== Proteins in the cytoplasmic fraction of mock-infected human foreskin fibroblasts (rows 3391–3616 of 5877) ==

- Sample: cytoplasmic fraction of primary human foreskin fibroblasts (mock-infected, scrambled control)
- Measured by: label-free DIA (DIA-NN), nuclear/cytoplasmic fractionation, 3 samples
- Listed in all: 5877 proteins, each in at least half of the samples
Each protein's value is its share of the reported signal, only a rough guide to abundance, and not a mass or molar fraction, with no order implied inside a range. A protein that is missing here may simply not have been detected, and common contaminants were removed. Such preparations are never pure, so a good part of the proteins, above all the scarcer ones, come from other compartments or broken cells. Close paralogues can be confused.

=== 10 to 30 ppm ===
gene name,known location
ABCC4,basolateral cell membrane and apical cell membrane
ABHD11,mitochondrion
AFDN,cell junction and adherens junction
ALG9,endoplasmic reticulum
AOX1,cytoplasm
AP1S2,Golgi and cytoplasmic vesicle membrane
AP3M2,Golgi and cytoplasmic vesicle membrane
ARHGEF11,cytoplasm and membrane
ARHGEF6,cell projection and lamellipodium
ARL2BP,cytoplasm and mitochondrion
ARMCX2,mitochondrion
ARSB,lysosome and cell surface
ATG16L1,cytoplasm and preautophagosomal structure membrane
ATG4B,cytoplasm and cytosol
ATL2,endoplasmic reticulum
AVL9,recycling endosome and membrane
AXL,cell membrane
BCAS3,nucleus and cytoplasm
BCL2L12,
BCS1L,mitochondrion
BLOC1S4,cytoplasm
C1orf122,
C1R,secreted and cell surface
CCDC71,
CD82,cell membrane and cytoplasmic vesicle
CDC34,cytoplasm and nucleus
CDK2AP1,nucleus and chromosome
CDK5,cytoplasm and nucleus
CEBPB,nucleus and cytoplasm
CELF1,nucleus and cytoplasm
CHMP4A,cytoplasmic vesicle membrane and late endosome membrane
CMTM6,cell membrane and early endosome membrane
CNOT9,nucleus and cytoplasm
COL4A1,secreted and extracellular space
COMMD9,nucleus and cytoplasmic vesicle
COPS7B,cytoplasm and nucleus
CORO2B,cytoplasm and cytoskeleton
CTPS2,
CTTNBP2NL,cell projection and lamellipodium
CYBC1,endoplasmic reticulum
CYFIP2,cytoplasm and nucleus
DCAKD,
DHX57,
DIMT1,nucleus and nucleoplasm
DLC1,cytoplasm and cell junction
DNAAF10,dynein axonemal particle
DTX3L,cytoplasm and nucleus
DUS3L,
DYNLT1,Golgi and cytoplasm
EARS2,mitochondrion
ECM1,secreted and extracellular space
EHBP1L1,endosome
EIF2D,cytoplasm
ELP2,cytoplasm and nucleus
ENY2,nucleus and nucleoplasm
EPHA2,cell membrane and cell projection
EXOSC4,cytoplasm and nucleus
FBXO7,cytoplasm and nucleus
FCHSD2,cytoplasm and cell junction
FGF1,secreted and cytoplasm
FIBP,nucleus and endomembrane system
FITM2,endoplasmic reticulum
FLAD1,mitochondrion and cytoplasm
FNDC3A,Golgi
FOSL1,nucleus
FRG1,nucleus and cajal body
GATD1,secreted and early endosome
GCC1,cytoplasm and Golgi
GCC2,cytoplasm and Golgi
GEM,cell membrane
GEMIN4,cytoplasm and nucleus
GNB1L,cytoplasm and nucleus
GNE,cytoplasm and cytosol
GOLPH3,Golgi and mitochondrion
GPD1L,cytoplasm
GPHN,postsynaptic cell membrane and cell membrane
GRAMD2B,
GTF2H4,nucleus
HAT1,nucleus and mitochondrion
HCCS,mitochondrion and membrane
HERC2,cytoplasm and cytoskeleton
HGSNAT,lysosome
HINT3,cytoplasm and nucleus
HSPA13,microsome and endoplasmic reticulum
HSPB8,cytoplasm and nucleus
ICMT,endoplasmic reticulum
IK,nucleus and nucleoplasm
ITCH,cell membrane and cytoplasm
JCAD,cell junction and adherens junction
KDM2A,nucleus and nucleoplasm
KIF11,cytoplasm and cytoskeleton
KIF16B,cytoplasm and cytoskeleton
KRT18,nucleus and cytoplasm
LDLR,cell membrane and membrane
MADD,cell membrane and cytoplasm
MAIP1,mitochondrion
MAP2K4,cytoplasm and nucleus
MAPKBP1,cytoplasm and nucleus
MAPRE2,cytoplasm and cytoskeleton
MBLAC2,endoplasmic reticulum and cell membrane
MEIS1,nucleus
MEST,endoplasmic reticulum
METAP2,cytoplasm
MFN2,mitochondrion
MFSD8,endosome membrane and lysosome
MGMT,nucleus
MIOS,lysosome
MOCS3,cytoplasm and cytosol
MRAS,cell membrane
MRPS9,mitochondrion
MTMR2,cytoplasm and early endosome membrane
MX1,cytoplasm and endoplasmic reticulum
MYO18A,Golgi and cytoplasm
NADK2,mitochondrion
NCBP2,nucleus and cytoplasm
NELFB,nucleus
NFYB,nucleus
NFYC,nucleus
NMI,cytoplasm and nucleus
NMNAT1,nucleus
NOP10,nucleus and nucleolus
NOP56,nucleus and nucleolus
NRAS/HRAS,cell membrane and Golgi
NUP107,nucleus and nuclear pore complex
NUP188,nucleus and nuclear pore complex
NUP50,nucleus and nuclear pore complex
NUP98,nucleus and nuclear pore complex
PDE6D,cytoplasm and cytosol
PDF,mitochondrion
PDHX,mitochondrion
PGS1,mitochondrion
PIGT,endoplasmic reticulum
PIK3R1,
PIP4K2C,endoplasmic reticulum and cytoplasm
PNN,nucleus and cell junction
POLR2A,nucleus and cytoplasm
POLR2G,nucleus
PPFIA1,cytoplasm and cell cortex
PPM1B,cytoplasm and cytosol
PPP1R13L,cytoplasm and nucleus
PPP1R8,nucleus and cytoplasm
PPP2R2D,cytoplasm
PPP2R5B,cytoplasm
PPP3CB,cytoplasm
PPP6R1,cytoplasm
PQBP1,nucleus and cytoplasmic granule
PRKD1,cytoplasm and cell membrane
PRPF6,nucleus and nucleoplasm
PSPC1,nucleus and nucleolus
PTAR1,
PTPN14,cytoplasm and cytoskeleton
PTX3,secreted
PUDP,
PUM3,nucleus and nucleolus
PXDC1,
RAB22A,endosome membrane and cell membrane
RAB31,Golgi and early endosome
RAE1,cytoplasm and nucleus
RAF1,cytoplasm and cell membrane
RASA3,cell membrane
RBBP7,nucleus
RBFOX2,nucleus and cytoplasm
RECK,cell membrane
RFC2,nucleus
RGPD8/RANBP2/RGPD5,
RMDN3,mitochondrion and cytoplasm
RNF14,cytoplasm and nucleus
RNF214,
RP2,cell membrane and cell projection
RPIA,
RPS6KB1,synapse and synaptosome
SAMD4A,cytoplasm and cell projection
SCRN2,
SDHD,mitochondrion
SEC14L2,cytoplasm and nucleus
SEH1L,chromosome and centromere
SGCD,cell membrane and sarcolemma
SHFL,cytoplasm and nucleus
SIAE,lysosome and cytoplasm
SLC1A4,membrane and melanosome
SLC27A4,endoplasmic reticulum
SLC4A7,basolateral cell membrane and apical cell membrane
SMAD4,cytoplasm and nucleus
SMAP,
SMAP2,cytoplasm
SNAPIN,membrane and cytoplasm
SNX33,cytoplasm and cytosol
SOD3,secreted and extracellular space
SSH1,cytoplasm and cytoskeleton
STK11IP,cytoplasm
STK17A,nucleus
SUGP1,nucleus
SUPT4H1,nucleus
SYNE2,nucleus and sarcoplasmic reticulum membrane
SYNGR2,cytoplasmic vesicle membrane and cytoplasmic vesicle
TEAD1,nucleus
TFB2M,mitochondrion
TGFBRAP1,cytoplasm and early endosome
THRAP3,nucleus and nucleoplasm
TJAP1,Golgi and cell junction
TMED3,endoplasmic reticulum and Golgi
TMEM38B,endoplasmic reticulum
TRIM4,cytoplasm
TRIM56,cytoplasm
TRIP4,nucleus and cytoplasm
TTC27,
TTC4,nucleus and nucleoplasm
TUSC3,endoplasmic reticulum
TXLNG,nucleus and cytoplasm
UBA5,cytoplasm and nucleus
UBP1,nucleus
UNC119B,cell projection and cilium
USP8,cytoplasm and nucleus
UTP6,nucleus and nucleolus
VAT1L,
VMP1,endoplasmic reticulum and cell membrane
VPS51,Golgi and recycling endosome
VPS8,early endosome
WARS2,mitochondrion
WBP11,nucleus and cytoplasm
WDR55,nucleus and nucleolus
XPO4,cytoplasm and nucleus
XRCC1,nucleus and chromosome
ZC3H7B,nucleus
ZNFX1,mitochondrion and cytoplasm
ZRANB2,nucleus